## Culture medium of mouse CD8+ T cells 48 hours after activation compared with cell-free medium

CD8+ T cells from OT-I mice were activated with anti-CD3 and anti-CD28 antibodies and cultured for 48 hours, by which time they are proliferating rapidly. Their medium was compared with medium kept for 48 hours without cells. Lower levels indicate uptake by the cells and higher levels indicate release.

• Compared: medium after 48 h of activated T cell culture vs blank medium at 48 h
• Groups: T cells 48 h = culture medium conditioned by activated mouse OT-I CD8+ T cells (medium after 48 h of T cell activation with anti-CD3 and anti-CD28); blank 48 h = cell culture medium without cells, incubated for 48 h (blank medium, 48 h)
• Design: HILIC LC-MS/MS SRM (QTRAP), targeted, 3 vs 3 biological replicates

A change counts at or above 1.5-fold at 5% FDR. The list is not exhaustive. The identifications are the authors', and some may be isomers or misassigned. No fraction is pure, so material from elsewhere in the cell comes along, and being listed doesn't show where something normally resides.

Of 166 compounds compared, 23 were higher and 23 lower in “T cells 48 h” than in “blank 48 h”.

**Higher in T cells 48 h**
molecule	fold	consistent_replicates
5'-Methylthioadenosine	17x	3/3
Acadesine	16x	3/3
Adenosine	13x	3/3
1-Methyladenosine	11x	3/3
Deoxyuridine	9.9x	3/3
Cytosine	7.2x	3/3
Pyruvic acid	5.8x	3/3
CMP	4.4x	3/3
2-Oxohexanoic acid	4.4x	3/3
N-Acetylalanine	3.8x	3/3
7-Methylguanosine	3.6x	3/3
Carbamoyl phosphate	3.2x	3/3
Lactic acid	2.1x	3/3
Malic acid	2.1x	3/3
Thiamine	1.9x	3/3
Deoxyinosine	1.9x	3/3
Acetoacetic acid	1.8x	3/3
O-Acetylserine	1.8x	3/3
2-Oxobutanoic acid	1.8x	3/3
Aconitic acid	1.7x	3/3
Argininosuccinic acid	1.7x	3/3
Glycerophosphocholine	1.6x	3/3
Dimethylarginine	1.5x	3/3

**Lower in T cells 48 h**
molecule	fold	consistent_replicates
Methylnicotinamide	110x	3/3
Hypoxanthine	91x	3/3
Uridine	15x	3/3
Cytidine	11x	3/3
Lysine	6.9x	3/3
Taurine	3.8x	3/3
Valine	3.8x	3/3
Purine	3.4x	3/3
Indole	2.8x	3/3
Tryptophan	2.8x	3/3
Methionine sulfoxide	2.8x	3/3
Cysteine	2.6x	3/3
Methionine	2.5x	3/3
Adenine	2.4x	3/3
Phenylalanine	2.4x	3/3
Tyrosine	2.2x	3/3
S-Methylcysteine	2.1x	3/3
Threonine	2.1x	3/3
Glucose	1.9x	3/3
NMN	1.8x	3/3
Cystine	1.7x	3/3
Serine	1.6x	3/3
Ribose phosphate	1.5x	3/3

1-Methylnicotinamide and hypoxanthine fall roughly 100-fold and uridine and cytidine over 10-fold, while glucose drops and lactate doubles, matching the glycolytic, nucleotide-hungry state of dividing T cells. Many essential amino acids, including lysine, valine, tryptophan, methionine, phenylalanine and threonine, are depleted. Released compounds are led by 5'-methylthioadenosine, acadesine (the riboside of a purine synthesis intermediate) and adenosine.